## A0A0A1HAV6 (H.sapiens ras-related Hrab3B protein) in Homo sapiens

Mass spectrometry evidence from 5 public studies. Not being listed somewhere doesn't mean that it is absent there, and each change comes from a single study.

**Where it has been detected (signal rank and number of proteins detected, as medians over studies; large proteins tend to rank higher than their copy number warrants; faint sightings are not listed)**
hTERT-BJ-5ta fibroblasts	rank 580 of 2300 (1 study)
coronary artery smooth muscle cells	rank 2000 of 3600 (2 studies)
craniopharyngioma	rank 2800 of 5300 (1 study)
gingival fibroblasts (Homo sapiens with Human alphaherpesvirus 1)	rank 3300 of 5200 (1 study)